## Gallus gallus UBAC1 (E3 ubiquitin-protein ligase subunit KPC2)

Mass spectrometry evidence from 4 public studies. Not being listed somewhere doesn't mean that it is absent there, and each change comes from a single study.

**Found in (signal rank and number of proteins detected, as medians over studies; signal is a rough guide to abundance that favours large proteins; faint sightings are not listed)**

- DT40 cells | rank 3200 of 6100 (1 study)
- brain | rank 4100 of 6300 (1 study)

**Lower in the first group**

- day 15 vs day 1 of chondrogenic culture — chondrogenic micromass cultures from chicken embryonic limb bud chondroprogenitor cells — 1.9-fold (n=3)

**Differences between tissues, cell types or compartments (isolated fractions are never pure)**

- migrasomes (trypsin) vs cell body — Gallus gallus embryo cells — 1.4-fold lower (n=2)